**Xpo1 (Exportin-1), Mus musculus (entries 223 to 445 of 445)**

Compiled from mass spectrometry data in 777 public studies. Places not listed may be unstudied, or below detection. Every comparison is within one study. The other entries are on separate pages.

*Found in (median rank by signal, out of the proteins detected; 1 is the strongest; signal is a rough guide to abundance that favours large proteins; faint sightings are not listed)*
femur; no. 1300 of 6200 (1 study)
ventral mesencephalon; no. 640 of 1500 (1 study)
submandibular gland; no. 1000 of 3900 (1 study)
skin; no. 880 of 2700 (3 studies, 800 to 1100)
kidney; no. 1200 of 5200 (24 studies, middle half 850 to 1600)
hypothalamus; no. 1100 of 3900 (9 studies, middle half 950 to 1300)
gonadal white adipocytes; no. 1500 of 7600 (1 study)
hippocampus; no. 1100 of 4300 (41 studies, middle half 880 to 1500)
sublingual gland; no. 1100 of 3900 (1 study)
pancreatic islets; no. 1300 of 5700 (6 studies, 890 to 1600)
cerebral microvessels; no. 850 of 2300 (1 study)
medial prefrontal cortex; no. 880 of 2400 (1 study)
MIN6 cells; no. 1300 of 5600 (2 studies, 650 to 2000)
Hoxb8-derived macrophages; no. 1300 of 5100 (2 studies, 1200 to 1400)
striatum; no. 1300 of 5400 (8 studies, middle half 950 to 1600)
visceral adipose tissue; no. 1700 of 8700 (1 study)
brainstem; no. 1300 of 5000 (2 studies, 1100 to 1500)
cardiomyocytes; no. 1100 of 3900 (2 studies, 1000 to 1300)
late 2-cell embryo; no. 1300 of 5200 (2 studies, 1100 to 1500)
saliva; no. 960 of 2700 (1 study)
cultured hippocampal neurons; no. 1200 of 4400 (1 study)
hepatocytes; no. 1300 of 4900 (4 studies, 800 to 2600)
LSK hematopoietic stem and progenitor cells; no. 730 of 1500 (1 study)
lung tumor-derived cells; no. 790 of 1800 (1 study)
brown adipose tissue; no. 1300 of 4500 (10 studies, middle half 860 to 2000)
nucleus accumbens; no. 820 of 1900 (3 studies, 800 to 1200)
macrophages; no. 1400 of 5500 (2 studies, 980 to 1800)
lineage-negative bone marrow cells; no. 1200 of 4000 (1 study)
C2C12 myoblasts; no. 800 of 1700 (1 study)
cone photoreceptors; no. 640 of 1100 (1 study)
brain endothelial cells; no. 1200 of 3700 (6 studies, 350 to 1300)
hippocampal CA pyramidal cell layer; no. 1200 of 3800 (1 study)
rectus femoris muscle; no. 1000 of 2700 (1 study)
intestinal epithelial cells; no. 1700 of 7300 (1 study)
sciatic nerve; no. 1500 of 5500 (6 studies, 330 to 2200)
pancreas; no. 1700 of 7000 (3 studies, 710 to 2100)
medial forebrain bundle; no. 760 of 1500 (1 study)
hematopoietic stem cells; no. 780 of 1500 (3 studies, 520 to 1300)
mammary tumor cells; no. 1100 of 2800 (2 studies, 410 to 1800)
glomerulus; no. 1500 of 5100 (4 studies, 650 to 3200)
caudate putamen; no. 800 of 1500 (1 study)
type II pneumocytes; no. 840 of 1600 (1 study)
right atrium; no. 1600 of 5500 (2 studies, 1500 to 1600)
suprachiasmatic nucleus; no. 830 of 1500 (1 study)
kidney glomerulus; no. 2000 of 8800 (1 study)
adipose tissue; no. 1700 of 6500 (1 study)
late 1-cell embryo; no. 1600 of 5200 (2 studies, 1300 to 1900)
sperm; no. 1400 of 4200 (3 studies, 1000 to 1500)
jejunum; no. 1600 of 5400 (3 studies, 1300 to 1600)
soleus muscle; no. 1500 of 4800 (5 studies, 1100 to 1900)
Hepa 1-6 cells; no. 1700 of 6100 (2 studies, 890 to 2600)
mixed forebrain culture; no. 1300 of 3300 (1 study)
small intestine; no. 1700 of 6000 (2 studies, 1600 to 1800)
left atrium; no. 1600 of 5300 (2 studies, 1500 to 1800)
epididymal white adipose tissue; no. 1700 of 5500 (4 studies, 1100 to 2300)
splenic red pulp macrophages; no. 1800 of 6400 (1 study)
astrocytes; no. 1900 of 6800 (2 studies, 1800 to 2000)
heart; no. 1500 of 4300 (26 studies, middle half 1100 to 1700)
abscess interface (Mus musculus with Staphylococcus aureus); no. 1100 of 2200 (1 study)
bone marrow-derived dendritic cells (Mus musculus with Murine coronavirus); no. 1200 of 2600 (1 study)
liver; no. 1700 of 5200 (73 studies, middle half 1200 to 2100)
Paneth cells; no. 1600 of 4600 (1 study)
bone marrow-derived dendritic cells; no. 1300 of 2900 (2 studies, 1100 to 1500)
cerebellum; no. 1400 of 3600 (11 studies, middle half 1100 to 1500)
intestine; no. 1900 of 6000 (4 studies, 870 to 2500)
aorta; no. 1500 of 4000 (4 studies, 1100 to 2000)
blood plasma; no. 1200 of 2400 (1 study)
heart infarct border zone; no. 1300 of 2900 (1 study)
skeletal muscle; no. 1500 of 3700 (10 studies, middle half 1300 to 2000)
subcutaneous white adipose tissue; no. 1900 of 6100 (3 studies, 1200 to 2700)
small intestine epithelium; no. 1700 of 4200 (2 studies, 1200 to 2100)
neuroblastoma tumor; no. 2300 of 8200 (2 studies, 700 to 3900)
superior mesenteric artery; no. 1300 of 2400 (1 study)
ear dermis; no. 1100 of 2000 (1 study)
cecum; no. 1700 of 4200 (1 study)
large intestine; no. 2200 of 7300 (1 study)
right ventricle; no. 1800 of 4900 (3 studies, 1600 to 2600)
back skin dermis; no. 1100 of 1900 (1 study)
C2C12 myotubes; no. 1600 of 3700 (4 studies, 1100 to 1700)
Paneth cells (Mus musculus with Salmonella enterica); no. 1800 of 4600 (1 study)
subcutaneous adipose tissue; no. 2100 of 6200 (2 studies, 1700 to 2500)
RIL-175 cells; no. 1200 of 1900 (1 study)
mast cells; no. 2200 of 6600 (1 study)
colon crypt stem cells; no. 1100 of 1600 (1 study)
kidney cortex; no. 1200 of 1700 (1 study)
aortic root; no. 1400 of 2400 (1 study)
frontal cortex; no. 2100 of 5400 (2 studies, 1700 to 2600)
bone marrow-derived macrophages (Mus musculus with Mycobacterium avium); no. 1400 of 2100 (1 study)
spinal cord; no. 1700 of 3300 (5 studies, 1300 to 1900)
left ventricle; no. 2100 of 4900 (4 studies, 1500 to 2600)
gastrocnemius muscle; no. 2000 of 4100 (3 studies, 1700 to 2000)
circle of Willis; no. 2000 of 4000 (1 study)
prostate; no. 1800 of 3100 (2 studies, 1700 to 1800)
cerebrospinal fluid; no. 1700 of 2800 (1 study)
tibialis anterior muscle; no. 1800 of 3000 (1 study)
tendon; no. 2000 of 3600 (1 study)
gonadal adipose tissue; no. 2800 of 6400 (1 study)
kidney tubules; no. 3000 of 6100 (2 studies, 2300 to 3700)
liver-recruited macrophages; no. 2700 of 4600 (1 study)
nucleus pulposus; no. 2800 of 4300 (1 study)

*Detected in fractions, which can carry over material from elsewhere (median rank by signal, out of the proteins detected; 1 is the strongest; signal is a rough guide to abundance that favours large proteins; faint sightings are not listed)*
early differentiated embryonic stem cells, chromatin; no. 100 of 4200 (1 study)
epiblast stem cells, chromatin; no. 140 of 4000 (1 study)
brain endothelial cells, extracellular vesicles; no. 160 of 4900 (1 study)
embryonic stem cells, cytosol; no. 130 of 3300 (1 study)
blood plasma, extracellular vesicles; no. 100 of 1500 (1 study)
3T3-J2 fibroblasts, culture medium; no. 100 of 1100 (1 study)
embryonic stem cells, nuclear extract; no. 210 of 3200 (2 studies, 190 to 230)
pancreatic cancer cells, culture medium; no. 220 of 2800 (1 study)
pancreas, soluble fraction; no. 280 of 4000 (1 study)
gastrocnemius muscle, soluble fraction; no. 300 of 4300 (1 study)
primary myoblasts, cytoplasm; no. 290 of 3800 (1 study)
TKE2 cells, extracellular vesicles; no. 170 of 1200 (1 study)
brain, nucleus; no. 300 of 3100 (1 study)
embryonic stem cells, chromatin; no. 320 of 3500 (5 studies, 81 to 1300)
SCLC cells, extracellular vesicles; no. 260 of 2300 (1 study)
M1 myeloid leukemia cells, cell surface; no. 190 of 990 (1 study)
embryonic stem cells, nucleus; no. 390 of 4200 (3 studies, 160 to 520)
MH-S cells, extracellular vesicles; no. 400 of 4300 (1 study)
MC3T3-E1 cells, matrix vesicles; no. 240 of 1600 (1 study)
cytotoxic T cells, extracellular vesicles; no. 150 of 590 (1 study)
T-cell blasts, exosomes; no. 370 of 3500 (1 study)
cortical cultures, culture medium (Mus musculus with Human alphaherpesvirus 1); no. 330 of 2600 (1 study)
small intestinal epithelial cells, cytosol; no. 460 of 4900 (1 study)
intestinal organoids, mitochondria; no. 350 of 2700 (1 study)
bone marrow, cytoplasm; no. 580 of 7300 (1 study)
mesothelial cells, cytosol; no. 460 of 4200 (1 study)
cerebral cortex, synaptoneurosomes; no. 670 of 8600 (1 study)
embryonic fibroblasts, membranes; no. 440 of 3700 (1 study)
cortical cultures, culture medium; no. 360 of 2500 (1 study)
liver, nucleus; no. 420 of 2800 (1 study)
hepatic stellate cells, cytosol; no. 470 of 3100 (1 study)
hippocampus, cytosol; no. 740 of 7800 (1 study)
lung, extracellular vesicles; no. 510 of 3600 (1 study)
stem cells, chromatin; no. 560 of 4300 (1 study)
E0771 LM2 cells, plasma membrane; no. 530 of 3300 (1 study)
cerebral cortex, cytosol; no. 850 of 8200 (1 study)
C2C12 cells, cytoplasm; no. 830 of 6900 (1 study)
Neuro-2a cells, soluble fraction; no. 350 of 1300 (1 study)
retina outer nuclear layer, outer nuclear layer; no. 560 of 3200 (1 study)
embryonic fibroblasts, cytoplasm; no. 460 of 2000 (1 study)
embryonic stem cells, mitotic chromosomes; no. 580 of 3100 (1 study)
bone marrow, membranes; no. 960 of 8500 (1 study)
mesothelial cells, membranes; no. 800 of 6000 (1 study)
neocortex, 80S ribosomes; no. 500 of 2200 (1 study)
brain microvessels, microvascular fragments; no. 1000 of 9100 (1 study)
brain, synaptic vesicles; no. 610 of 3100 (1 study)
astrocytes, culture medium; no. 660 of 3400 (1 study)
T-cell blasts, T-cell immunological synaptosomes; no. 650 of 3300 (1 study)
8661 pancreatic cancer cells, culture medium; no. 590 of 2600 (1 study)
9091 pancreatic cancer cells, culture medium; no. 600 of 2700 (1 study)
bone marrow neutrophils, neutrophil extracellular traps (Mus musculus with SFTS virus); no. 750 of 4200 (1 study)
bone marrow neutrophils, neutrophil extracellular traps; no. 810 of 4600 (1 study)
lung, nuclear extract; no. 1100 of 7400 (1 study)
heart, membranes; no. 890 of 4900 (1 study)
iKras PDAC cells, OOPS organic phase; no. 680 of 2800 (1 study)
liver, cytoplasm; no. 1100 of 6600 (1 study)
cortical neuron soma, soma; no. 1000 of 5800 (1 study)
brown adipose tissue, mitochondria; no. 910 of 4300 (1 study)
induced regulatory T cells, cell surface; no. 680 of 2400 (1 study)
retina, membranes; no. 740 of 2600 (2 studies, 310 to 1200)
C2C12 cells, nucleus; no. 1200 of 5800 (1 study)
cortical neuron neurites, neurites; no. 1100 of 4500 (1 study)
pluripotent stem cells, chromatin; no. 1200 of 5600 (1 study)
liver, nuclear extract; no. 1300 of 6500 (1 study)
hepatic stellate cells, membranes; no. 1000 of 3900 (1 study)
cancer-associated fibroblasts, culture medium; no. 950 of 3400 (1 study)
small intestinal epithelial cells, membranes; no. 1300 of 6400 (1 study)
gonadal white adipocytes, culture medium; no. 1400 of 6900 (1 study)
cerebral cortex, synaptosomes; no. 1800 of 8100 (1 study)
heart left ventricle, soluble fraction; no. 1500 of 5500 (1 study)
kidney, nuclear extract; no. 1800 of 7200 (1 study)
hippocampus, synaptosomes; no. 2000 of 8100 (1 study)
striatum, synaptosomes; no. 2200 of 7800 (1 study)

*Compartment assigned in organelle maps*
cytoplasm; liver

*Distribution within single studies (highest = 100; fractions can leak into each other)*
blastocyst 100, morula 96, 8-cell embryo 79, 4-cell embryo 51, down to germinal vesicle oocytes 32
spleen 100, thymus 96, lung 4, kidney 1
blastocyst 100, morula 90, 8-cell embryo 86, 4-cell embryo 63, down to late 1-cell embryo 40
spleen 100, brain 89, bone marrow 82, lung 80, down to skeletal muscle 20
fractions of 4T1 cells: large extracellular vesicles 100, 2800 g pellet 84, blebbisomes 60, small extracellular vesicles 47, down to motile vesicles 10

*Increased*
blastocysts from C57BL/6J female x PWK/PhJ male mice, cultured in vitro from 8-cell embryos vs full-grown oocytes of C57BL/6J female mice; blastocyst vs full-grown oocyte: 1.6-fold (n=2)
C2C12 mouse myotubes; sorafenib vs DMSO: 1.6-fold (n=3)
isolated colonic epithelial cells of mice; Citrobacter rodentium infection (14 days) vs uninfected, in Dhps floxed mice: 1.8-fold (n=4)
isolated colonic epithelial cells of mice; Citrobacter rodentium infection (14 days) vs uninfected, in epithelial Dhps-deleted mice: 2-fold (n=3)
mouse embryonic fibroblasts and early iPSC colonies during reprogramming with Yamanaka factors; day 3 vs day 0 of reprogramming, wild-type: 1.8-fold (n=3)
kidney of adult mice; unilateral ureteral obstruction vs sham operation: 3.2-fold (n=5)
extracted fraction of kidneys from mice; Pkd1nl/nl vs wild type: 7.5-fold (n=4)
mouse embryonic fibroblast (MEF) cells; osmotic stress (sucrose 450 mosm/L, 24 h) vs control medium, both Bpgm knockdown: 1.6-fold (n=5)
tears of adult male mice; corneal abrasion (18 h) vs basal, in Pax6+/- mutant mice: 2.5-fold (n=5)

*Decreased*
EpCAM+ colonic epithelial cells sorted from distal colon of C57BL/6 mice; wild-type C. rodentium-attached cells (6 dpi) vs uninfected: 1.3-fold (n=3)
EpCAM+ colonic epithelial cells sorted from distal colon of C57BL/6 mice; CRM12 C. rodentium-attached cells (6 dpi) vs uninfected: 1.3-fold (n=3)
mouse embryonic fibroblasts and early iPSC colonies during reprogramming with Yamanaka factors; CYLD-deficient vs wild-type, day 3 of reprogramming: 1.8-fold (n=3)
mouse embryonic fibroblasts and early iPSC colonies during reprogramming with Yamanaka factors; CYLD-deficient vs wild-type, day 4 of reprogramming: 1.7-fold (n=3)
ribosome-associated proteins enriched by RAPIDASH from mouse E14 embryonic stem cells vs ribosome-containing sucrose cushion pellet from mouse E14 embryonic stem cells; RAPIDASH eluate vs sucrose cushion pellet: 1.9-fold (n=3)
kidney of C57BL/6J mice; 4 weeks vs 1 week of age: 1.8-fold (n=10)
superior mesenteric artery of 14-week-old mice; smooth muscle-specific LRP1 knockout vs wild type: 1.5-fold (n=4)

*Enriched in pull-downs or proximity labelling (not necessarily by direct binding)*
immunoprecipitates from adult mouse brain lysates; anti-Gαo immunoprecipitate (GDP-treated lysate) vs control IgG immunoprecipitate: 9.9-fold (n=3)
immunoprecipitates from adult mouse brain lysates; anti-Gαo immunoprecipitate (GTPγS-treated lysate) vs control IgG immunoprecipitate: 7.4-fold (n=3)
anti-Strep-tag affinity purifications from activated CD4+ effector T cells of mice; BTLA-OST pull-down vs untagged control pull-down, untreated: quantified only in BTLA 0 min (n=3)
Strep-Tactin pull-downs from short-term expanded primary CD4+ T cells of mice; CD5-OST pull-down vs wild-type control pull-down, not stimulated: 85-fold (n=3)
Strep-Tactin pull-downs from short-term expanded primary CD4+ T cells of mice; CD5-OST pull-down vs wild-type control pull-down, anti-CD3 and anti-CD4 stimulation for 30 s: 210-fold (n=3)
Strep-Tactin pull-downs from short-term expanded primary CD4+ T cells of mice; CD5-OST pull-down vs wild-type control pull-down, anti-CD3 and anti-CD4 stimulation for 120 s: 31-fold (n=3)
Strep-Tactin pull-downs from short-term expanded primary CD4+ T cells of mice; CD5-OST pull-down vs wild-type control pull-down, anti-CD3 and anti-CD4 stimulation for 300 s: 180-fold (n=3)
Strep-Tactin pull-downs from short-term expanded primary CD4+ T cells of mice; CD5-OST pull-down vs wild-type control pull-down, pervanadate for 300 s: 74-fold (n=3)
Strep-Tactin pull-downs from primary CD4+ T cells of mice; CD2-OST pull-down vs untagged wild-type control, non-stimulated: 12-fold (n=3)
Strep-Tactin pull-downs from primary CD4+ T cells of mice; CD2-OST pull-down vs untagged wild-type control, both after 5 min anti-CD2 stimulation: quantified only in CD2-OST anti-CD2 5 min (n=3)
anti-FLAG pull-downs from Atg7 knockout mouse embryonic fibroblasts; ATG7(1) pull-down vs empty vector pull-down: 2.1-fold (n=3)
anti-NCAPH2 antibody (Bethyl A302-276A) pull-downs from mouse E14 embryonic stem cells; anti-NCAPH2 antibody pull-down vs rabbit IgG control: 17-fold (n=4)
anti-TET1 ChIP-MS pull-downs from mouse embryonic stem cells grown in serum plus LIF; TET1 pull-down from wild-type cells vs Tet1 knockout cells: 11-fold (n=3)

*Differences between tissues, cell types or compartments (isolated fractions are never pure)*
extracellular vesicles from mouse 4T1 breast cancer cells; MoVes vs small EVs: 4.3-fold lower (n=3)
extracellular vesicles from mouse 4T1 breast cancer cells; MoVes vs large EVs: 12-fold lower (n=3)
Mus musculus; brain capillary fraction vs whole brain lysate: 3.5-fold lower (n=4)
Mus musculus; GFP-positive interneurons vs GFP-negative cells, both sham: 1.5-fold lower (n=6)
Mus musculus; dentate gyrus granule cells vs CA pyramidal cells: 1.6-fold higher (n=2)
Mus musculus; kidney vs brain: 1.4-fold lower (n=2)
heart tissue of mice; left atrium vs left ventricle: 1.7-fold higher (n=3)
Mus musculus; Lgr5-high cells vs Lgr5-low cells: 1.8-fold higher (n=12)
Mus musculus; liver vs brain: 1.4-fold lower (n=2)
mouse neural stem cells; nucleus vs cytosol: 1.8-fold lower (n=4)
Mus musculus; outer nuclear layer vs photoreceptor segments, in control mice: 3.3-fold higher (n=6)
Mus musculus T-cell blasts; TIS vs parental cell lysate: 2.7-fold lower (n=3)
Mus musculus T-cell blasts; exosomes vs parental cell lysate: 5.3-fold lower (n=3)
Mus musculus T-cell blasts; TIS vs parental cell lysate: 2.4-fold lower (n=3)